== Small nuclear ribonucleoprotein Sm D1 (SMD1) in Saccharomyces cerevisiae ==

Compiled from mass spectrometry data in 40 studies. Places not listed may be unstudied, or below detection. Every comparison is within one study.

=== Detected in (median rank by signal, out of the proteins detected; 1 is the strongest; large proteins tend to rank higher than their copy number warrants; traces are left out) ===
- cultured cells — #1700 of 3700 (35 studies, middle half 1300 to 2100)

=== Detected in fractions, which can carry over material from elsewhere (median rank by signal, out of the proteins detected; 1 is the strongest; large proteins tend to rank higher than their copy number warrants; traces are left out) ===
- cultured cells, chromatin — #1100 of 4600 (1 study)

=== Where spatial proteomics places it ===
- nucleus — yeast cells

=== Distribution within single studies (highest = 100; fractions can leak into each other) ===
- fractions of cultured cells: 100 kDa filter retentate 100

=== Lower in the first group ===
- chromatin fraction of alpha-factor G1-arrested Saccharomyces cerevisiae cells | Zeocin vs untreated, in wild-type cells | 1.5x (n=3)

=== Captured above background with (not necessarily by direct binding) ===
- TAP-tag purifications from Saccharomyces cerevisiae cells vs total protein extract of Saccharomyces cerevisiae cells | Lsm7-TAP pull-down vs total extract | quantified only in Lsm7 pull-down (n=3)
- anti-FLAG pull-downs from Saccharomyces cerevisiae cells | FLAG-tagged Jlp2 pull-down vs HA-tagged Jlp2 control | 7.1x (n=4)